Title: Chemicals on leather couch surfaces in a research building

Cotton swabs were wiped over the leather armrests of couches in a research building, and the collected material was extracted with aqueous ethanol and analyzed by reversed-phase LC-MS/MS in positive mode. Armrests are touched often, so skin residues are expected alongside compounds from the leather and its treatments.

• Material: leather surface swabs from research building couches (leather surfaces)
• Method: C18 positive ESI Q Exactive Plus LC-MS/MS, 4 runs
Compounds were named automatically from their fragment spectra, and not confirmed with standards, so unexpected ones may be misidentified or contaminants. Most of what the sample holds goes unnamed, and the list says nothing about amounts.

• Citrulline  identified in 3 of 4 runs
• Azelaic acid  identified in 2 of 4 runs
• Urocanic acid  identified in 2 of 4 runs

Citrulline and urocanic acid are both components of the skin's natural moisturizing factor, and azelaic acid arises from oxidation of skin-surface fatty acids. Together they point to deposits from bare skin.